Title: Targeted polar metabolites in serum of healthy human women

Serum from healthy women, recruited as controls in a study of anorexia nervosa and the gut microbiota, was analysed for a fixed panel of polar metabolites. Samples were methoximated and silylated, then run by gas chromatography–mass spectrometry, and compounds were quantified against calibration curves. The panel covers amino acids, citric acid cycle intermediates, ketone bodies, medium-chain fatty acids and the microbial tryptophan metabolite indole-3-propionic acid.

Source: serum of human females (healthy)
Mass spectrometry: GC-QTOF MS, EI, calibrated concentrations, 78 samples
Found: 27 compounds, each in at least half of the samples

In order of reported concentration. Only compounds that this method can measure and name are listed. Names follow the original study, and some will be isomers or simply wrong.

1. Lysine
2. Alanine
3. Glutamine  detected in 75 of 78
4. Glycine
5. Valine
6. Proline
7. Leucine
8. Citric acid
9. Threonine
10. Serine
11. Isoleucine
12. Asparagine
13. Phenylalanine
14. Ornithine
15. Glutamic acid
16. 2-Hydroxybutyric acid  detected in 77 of 78
17. Methionine
18. Octanoic acid  detected in 77 of 78
19. Aspartic acid
20. Glycerol 3-phosphate
21. Indole-3-propionic acid  detected in 77 of 78
22. Fructose
23. Malic acid
24. Succinic acid
25. 3-Hydroxybutyric acid
26. Decanoic acid
27. Fumaric acid

Amino acids dominate the panel, led by lysine, alanine, glutamine and glycine, while citric acid has the largest share among the organic acids. Glutamine is partly converted to pyroglutamate during silylation, so gas chromatography tends to underestimate it relative to other amino acids. Indole-3-propionic acid is made by gut bacteria from tryptophan, so it reflects microbial activity rather than human metabolism.